## NADH dehydrogenase [ubiquinone] 1 alpha subcomplex subunit 2 (ndufa2), Danio rerio [Q4VBI5]

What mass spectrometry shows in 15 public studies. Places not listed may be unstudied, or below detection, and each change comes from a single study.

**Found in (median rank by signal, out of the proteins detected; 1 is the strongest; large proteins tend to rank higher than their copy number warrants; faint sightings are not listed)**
• ventricle: #210 of 5000 (1 study)
• atrium: #280 of 5300 (1 study)
• heart atrium: #140 of 830 (1 study)
• heart: #270 of 1200 (1 study)
• larva: #370 of 1300 (1 study)
• liver: #910 of 5200 (1 study)
• eye: #700 of 2700 (1 study)
• sperm: #1200 of 4700 (1 study)
• tectum and habenula: #470 of 720 (1 study)
• endothelial cells: #830 of 2000 (1 study)
• larval trunk: #1400 of 5700 (1 study)
• embryo: #1200 of 2700 (2 studies, 870 to 1600)
• gastrointestinal tract: #1000 of 1700 (1 study)

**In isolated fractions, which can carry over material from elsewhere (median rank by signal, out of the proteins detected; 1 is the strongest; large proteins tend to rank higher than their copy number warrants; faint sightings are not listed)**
• skeletal muscle, mitochondria: #200 of 1100 (1 study)

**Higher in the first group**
• day 14 (stationary phase) vs day 8 (exponential phase), in zebrafish PAC2 embryonic cell line cultured cells: 2.6-fold (n=4)